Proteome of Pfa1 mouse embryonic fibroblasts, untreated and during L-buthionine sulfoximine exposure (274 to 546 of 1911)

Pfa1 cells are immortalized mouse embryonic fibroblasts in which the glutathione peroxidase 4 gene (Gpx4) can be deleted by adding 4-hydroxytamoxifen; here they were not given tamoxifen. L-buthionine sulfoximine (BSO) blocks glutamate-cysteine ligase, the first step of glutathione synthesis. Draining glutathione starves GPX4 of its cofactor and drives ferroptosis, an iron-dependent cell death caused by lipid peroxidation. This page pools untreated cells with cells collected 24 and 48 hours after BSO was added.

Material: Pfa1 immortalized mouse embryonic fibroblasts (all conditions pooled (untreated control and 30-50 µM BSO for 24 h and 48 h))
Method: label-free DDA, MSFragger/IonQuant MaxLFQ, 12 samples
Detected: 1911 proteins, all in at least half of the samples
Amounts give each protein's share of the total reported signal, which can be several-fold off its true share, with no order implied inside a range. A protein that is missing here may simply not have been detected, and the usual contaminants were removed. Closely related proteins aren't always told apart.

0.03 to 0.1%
gene	name
Aars1	Alanine--tRNA ligase, cytoplasmic
Abce1	ATP-binding cassette sub-family E member 1
Abcf1	ATP-binding cassette sub-family F member 1
Abcf2	ATP-binding cassette sub-family F member 2
Acaca	Acetyl-CoA carboxylase 1
Acat1	Acetyl-CoA acetyltransferase, mitochondrial
Acot7	Cytosolic acyl coenzyme A thioester hydrolase
Acp1	Low molecular weight phosphotyrosine protein phosphatase
Actn4	Alpha-actinin-4
Actr3	Actin-related protein 3
Ahsa1	Activator of 90 kDa heat shock protein ATPase homolog 1
Aimp1	Aminoacyl tRNA synthase complex-interacting multifunctional protein 1
Aimp2	Aminoacyl tRNA synthase complex-interacting multifunctional protein 2
Ak2	Adenylate kinase 2, mitochondrial
Aldh2	Aldehyde dehydrogenase, mitochondrial
Alyref	THO complex subunit 4
Anp32a	Acidic leucine-rich nuclear phosphoprotein 32 family member A
Anxa4	Annexin A4
Arl6ip5	PRA1 family protein 3
Arpc4	Actin-related protein 2/3 complex subunit 4
Asns	Asparagine synthetase [glutamine-hydrolyzing]
Atic	Bifunctional purine biosynthesis protein ATIC
Atp2a2	Sarcoplasmic/endoplasmic reticulum calcium ATPase 2
Atp5f1c	ATP synthase F(1) complex subunit gamma, mitochondrial
Atp5f1d	ATP synthase F(1) complex subunit delta, mitochondrial
Atp5mf	ATP synthase F(0) complex subunit f, mitochondrial
Atp5pb	ATP synthase peripheral stalk subunit b, mitochondrial
Atp5pd	ATP synthase peripheral stalk subunit d, mitochondrial
Atp5po	ATP synthase peripheral stalk subunit OSCP, mitochondrial
Bag6	Large proline-rich protein BAG6
Banf1	Barrier-to-autointegration factor
Blvra	Biliverdin reductase A
Bub3	Mitotic checkpoint protein BUB3
C1qbp	Complement component 1 Q subcomponent-binding protein, mitochondrial
Cacybp	Calcyclin-binding protein
Cad	Multifunctional protein CAD
Cand1	Cullin-associated NEDD8-dissociated protein 1
Cap1	Adenylyl cyclase-associated protein 1
Capza1	F-actin-capping protein subunit alpha-1
Capza2	F-actin-capping protein subunit alpha-2
Capzb	F-actin-capping protein subunit beta
Cavin1	Caveolae-associated protein 1
Cbx3	Chromobox protein homolog 3
Cd44	CD44 antigen
Cdc42	Cell division control protein 42 homolog
Cdk1	Cyclin-dependent kinase 1
Cdv3	Protein CDV3
Ckap4	Cytoskeleton-associated protein 4
Clic4	Chloride intracellular channel protein 4
Cnn3	Calponin-3
Col1a1	Collagen alpha-1(I) chain
Col1a2	Collagen alpha-2(I) chain
Col5a1	Collagen alpha-1(V) chain
Cox4i1	Cytochrome c oxidase subunit 4 isoform 1, mitochondrial
Cox6b1	Cytochrome c oxidase subunit 6B1
Cse1l	Exportin-2
Cstb	Cystatin-B
Cyb5r3	NADH-cytochrome b5 reductase 3
Cycs	Cytochrome c, somatic
Dars1	Aspartate--tRNA ligase, cytoplasmic
Dbi	Acyl-CoA-binding protein
Ddost	Dolichyl-diphosphooligosaccharide--protein glycosyltransferase 48 kDa subunit
Ddx21	Nucleolar RNA helicase 2
Ddx39a	ATP-dependent RNA helicase DDX39A
Dhx15	ATP-dependent RNA helicase DHX15
Dhx9	ATP-dependent RNA helicase A
Dnaja1	DnaJ homolog subfamily A member 1
Dnaja2	DnaJ homolog subfamily A member 2
Dnajc7	DnaJ homolog subfamily C member 7
Dstn	Destrin
Dut	Deoxyuridine 5'-triphosphate nucleotidohydrolase
Dync1h1	Cytoplasmic dynein 1 heavy chain 1
Dynll1	Dynein light chain 1, cytoplasmic
Ehd1	EH domain-containing protein 1
Eif1	Eukaryotic translation initiation factor 1
Eif1ax	Eukaryotic translation initiation factor 1A, X-chromosomal
Eif2s1	Eukaryotic translation initiation factor 2 subunit 1
Eif2s2	Eukaryotic translation initiation factor 2 subunit 2
Eif2s3x	Eukaryotic translation initiation factor 2 subunit 3, X-linked
Eif3a	Eukaryotic translation initiation factor 3 subunit A
Eif3b	Eukaryotic translation initiation factor 3 subunit B
Eif3e	Eukaryotic translation initiation factor 3 subunit E
Eif3h	Eukaryotic translation initiation factor 3 subunit H
Eif3i	Eukaryotic translation initiation factor 3 subunit I
Eif3j1	Eukaryotic translation initiation factor 3 subunit J-A
Eif3m	Eukaryotic translation initiation factor 3 subunit M
Eif4b	Eukaryotic translation initiation factor 4B
Eif4g1	Eukaryotic translation initiation factor 4 gamma 1
Elavl1	ELAV-like protein 1
Eprs1	Bifunctional glutamate/proline--tRNA ligase
Etf1	Eukaryotic peptide chain release factor subunit 1
Ewsr1	RNA-binding protein EWS
Exosc10	Exosome complex component 10
Fabp5	Fatty acid-binding protein 5
Fbl	rRNA 2'-O-methyltransferase fibrillarin
Fdps	Farnesyl pyrophosphate synthase
Fkbp11	Peptidyl-prolyl cis-trans isomerase FKBP11
Fkbp3	Peptidyl-prolyl cis-trans isomerase FKBP3
Fkbp4	Peptidyl-prolyl cis-trans isomerase FKBP4
Fn1	Fibronectin
Fubp1	Far upstream element-binding protein 1
Fxr1	RNA-binding protein FXR1
G6pdx	Glucose-6-phosphate 1-dehydrogenase X
Gars1	Glycine--tRNA ligase
Gart	Trifunctional purine biosynthetic protein adenosine-3
Gclm	Glutamate--cysteine ligase regulatory subunit
Gdi2	Rab GDP dissociation inhibitor beta
Glrx3	Glutaredoxin-3
Gls	Glutaminase kidney isoform, mitochondrial
Gmps	GMP synthase [glutamine-hydrolyzing]
Gpi	Glucose-6-phosphate isomerase
Gspt1	Eukaryotic peptide chain release factor GTP-binding subunit ERF3A
Gsta1	Glutathione S-transferase A1
Gstm2	Glutathione S-transferase Mu 2
Gsto1	Glutathione S-transferase omega-1
Gstp1	Glutathione S-transferase P 1
H1-0	Histone H1.0
H3-5	Histone H3.3C
Hadha	Trifunctional enzyme subunit alpha, mitochondrial
Hdgf	Hepatoma-derived growth factor
Hmgn2	Non-histone chromosomal protein HMG-17
Hmox1	Heme oxygenase 1
Hnrnpa0	Heterogeneous nuclear ribonucleoprotein A0
Hnrnpl	Heterogeneous nuclear ribonucleoprotein L
Hsd17b12	Very-long-chain 3-oxoacyl-CoA reductase
Hspa1l	Heat shock 70 kDa protein 1-like
Hspa4	Heat shock 70 kDa protein 4
Ipo5	Importin-5
Itgb1	Integrin beta-1
Jpt1	Jupiter microtubule associated homolog 1
Kars1	Lysine--tRNA ligase
Khdrbs1	KH domain-containing, RNA-binding, signal transduction-associated protein 1
Khsrp	Far upstream element-binding protein 2
Klhl22	Kelch-like protein 22
Kpna3	Importin subunit alpha-4
Lap3	Cytosol aminopeptidase
Larp4	La-related protein 4
Lars1	Leucine--tRNA ligase, cytoplasmic
Lrpprc	Leucine-rich PPR motif-containing protein, mitochondrial
Mapre1	Microtubule-associated protein RP/EB family member 1
Mars1	Methionine--tRNA ligase, cytoplasmic
Matr3	Matrin-3
Mcm2	DNA replication licensing factor MCM2
Mcm3	DNA replication licensing factor MCM3
Mcm4	DNA replication licensing factor MCM4
Mcm5	DNA replication licensing factor MCM5
Mcm7	DNA replication licensing factor MCM7
Mthfd1	C-1-tetrahydrofolate synthase, cytoplasmic
Mthfd1l	Monofunctional C1-tetrahydrofolate synthase, mitochondrial
Myl12b	Myosin regulatory light chain 12B
Myof	Myoferlin
Nars1	Asparagine--tRNA ligase, cytoplasmic
Ncam1	Neural cell adhesion molecule 1
Ndufa4	Cytochrome c oxidase subunit NDUFA4
Nedd4	E3 ubiquitin-protein ligase NEDD4
Nmt1	Glycylpeptide N-tetradecanoyltransferase 1
Nono	Non-POU domain-containing octamer-binding protein
Nop2	28S rRNA (cytosine-C(5))-methyltransferase
Nop56	Nucleolar protein 56
Nop58	Nucleolar protein 58
Npm3	Nucleoplasmin-3
Nqo1	NAD(P)H dehydrogenase [quinone] 1
Nudc	Nuclear migration protein nudC
Nup85	Nuclear pore complex protein Nup85
Ola1	Obg-like ATPase 1
Oxct1	Succinyl-CoA:3-ketoacid coenzyme A transferase 1, mitochondrial
P10404	MLV-related proviral Env polyprotein
Pabpn1	Polyadenylate-binding protein 2
Paics	Bifunctional phosphoribosylaminoimidazole carboxylase/phosphoribosylaminoimidazole succinocarboxamide synthetase
Park7	Parkinson disease protein 7 homolog
Pcna	Proliferating cell nuclear antigen
Pdgfrb	Platelet-derived growth factor receptor beta
Pdia4	Protein disulfide-isomerase A4
Pdlim1	PDZ and LIM domain protein 1
Polr1c	DNA-directed RNA polymerases I and III subunit RPAC1
Ppp1ca	Serine/threonine-protein phosphatase PP1-alpha catalytic subunit
Ppp1cc	Serine/threonine-protein phosphatase PP1-gamma catalytic subunit
Prdx2	Peroxiredoxin-2
Prkar1a	cAMP-dependent protein kinase type I-alpha regulatory subunit
Prpf19	Pre-mRNA-processing factor 19
Psma1	Proteasome subunit alpha type-1
Psma4	Proteasome subunit alpha type-4
Psma6	Proteasome subunit alpha type-6
Psmb1	Proteasome subunit beta type-1
Psmb2	Proteasome subunit beta type-2
Psmb3	Proteasome subunit beta type-3
Psmb5	Proteasome subunit beta type-5
Psmc1	26S proteasome regulatory subunit 4
Psmc2	26S proteasome regulatory subunit 7
Psmc6	26S proteasome regulatory subunit 10B
Psmd1	26S proteasome non-ATPase regulatory subunit 1
Psmd12	26S proteasome non-ATPase regulatory subunit 12
Psmd2	26S proteasome non-ATPase regulatory subunit 2
Psmd4	26S proteasome non-ATPase regulatory subunit 4
Psmd5	26S proteasome non-ATPase regulatory subunit 5
Psmd7	26S proteasome non-ATPase regulatory subunit 7
Psph	Phosphoserine phosphatase
Ptrh2	Peptidyl-tRNA hydrolase 2, mitochondrial
Qki	KH domain-containing RNA-binding protein QKI
Rab1a	Ras-related protein Rab-1A
Ranbp1	Ran-specific GTPase-activating protein
Rangap1	Ran GTPase-activating protein 1
Rbbp7	Histone-binding protein RBBP7
Rbm14	RNA-binding protein 14
Rbm19	Probable RNA-binding protein 19
Rbm39	RNA-binding protein 39
Rbmxl1	RNA binding motif protein, X-linked-like-1
Rcc2	Protein RCC2
Rdx	Radixin
Rhoa	Transforming protein RhoA
Rpl35a	Large ribosomal subunit protein eL33
Rpn1	Dolichyl-diphosphooligosaccharide--protein glycosyltransferase subunit 1
Rpp40	Ribonuclease P protein subunit p40
Rps24	Small ribosomal subunit protein eS24
Rps27l	Small ribosomal subunit protein eS27-like
Rrbp1	Ribosome-binding protein 1
Rsl1d1	Ribosomal L1 domain-containing protein 1
Rtn3	Reticulon-3
S100a10	Protein S100-A10
Sarnp	SAP domain-containing ribonucleoprotein
Septin2	Septin-2
Septin7	Septin-7
Serpinb6	Serpin B6
Slc3a2	Amino acid transporter heavy chain SLC3A2
Slc7a5	Large neutral amino acids transporter small subunit 1
Smc4	Structural maintenance of chromosomes protein 4
Snd1	Staphylococcal nuclease domain-containing protein 1
Snrpd1	Small nuclear ribonucleoprotein Sm D1
Snrpd2	Small nuclear ribonucleoprotein Sm D2
Snrpd3	Small nuclear ribonucleoprotein Sm D3
Snu13	NHP2-like protein 1
Sptan1	Spectrin alpha chain, non-erythrocytic 1
Srm	Spermidine synthase
Srrm2	Serine/arginine repetitive matrix protein 2
Ssr1	Translocon-associated protein subunit alpha
St13	Hsc70-interacting protein
Suclg1	Succinate--CoA ligase [ADP/GDP-forming] subunit alpha, mitochondrial
Sugt1	Protein SGT1 homolog
Tardbp	TAR DNA-binding protein 43
Tfrc	Transferrin receptor protein 1
Timm13	Mitochondrial import inner membrane translocase subunit Tim13
Tln1	Talin-1
Tmem43	Transmembrane protein 43
Tmpo	Lamina-associated polypeptide 2, isoforms alpha/zeta
Tomm22	Mitochondrial import receptor subunit TOM22 homolog
Top2a	DNA topoisomerase 2-alpha
Tpd52l2	Tumor protein D54
Tpi1	Triosephosphate isomerase
Tpm3	Tropomyosin alpha-3 chain
Tpm4	Tropomyosin alpha-4 chain
Tpp2	Tripeptidyl-peptidase 2
Trim28	Transcription intermediary factor 1-beta
Trmt112	Multifunctional methyltransferase subunit TRM112-like protein
Tubb6	Tubulin beta-6 chain
Tufm	Elongation factor Tu, mitochondrial
Txn	Thioredoxin
Txnl1	Thioredoxin-like protein 1
U2af2	Splicing factor U2AF 65 kDa subunit
Ube2n	Ubiquitin-conjugating enzyme E2 N
Ube2v2	Ubiquitin-conjugating enzyme E2 variant 2
Ubr4	E3 ubiquitin-protein ligase UBR4
Umps	Uridine 5'-monophosphate synthase
Usp14	Ubiquitin carboxyl-terminal hydrolase 14
Vapa	Vesicle-associated membrane protein-associated protein A
Vars1	Valine--tRNA ligase
Vcl	Vinculin
Vdac2	Non-selective voltage-gated ion channel VDAC2
Vdac3	Non-selective voltage-gated ion channel VDAC3
Xpo1	Exportin-1
Ybx3	Y-box-binding protein 3
Ywhab	14-3-3 protein beta/alpha
Ywhah	14-3-3 protein eta
Ywhaq	14-3-3 protein theta